**U2 small nuclear ribonucleoprotein B'', putative (PF3D7_0935000), Plasmodium falciparum [Q8I2G9]**

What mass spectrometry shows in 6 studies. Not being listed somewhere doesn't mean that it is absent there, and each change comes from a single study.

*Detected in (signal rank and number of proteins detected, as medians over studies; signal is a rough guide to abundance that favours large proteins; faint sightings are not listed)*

  cultured cells | #860 of 3800 (2 studies, 580 to 1100)
  asexual blood stage (Plasmodium falciparum with Homo sapiens) | #1500 of 5900 (1 study)
  gametocytes | #1500 of 4300 (1 study)
  stage V gametocytes | #1400 of 2300 (1 study)
  cultured cells (Plasmodium falciparum with Homo sapiens) | #1700 of 2600 (1 study)

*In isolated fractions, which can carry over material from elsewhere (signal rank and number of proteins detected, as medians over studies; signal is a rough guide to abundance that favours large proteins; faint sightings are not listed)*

  gametocytes, 25-35% sucrose fraction | #490 of 1600 (1 study)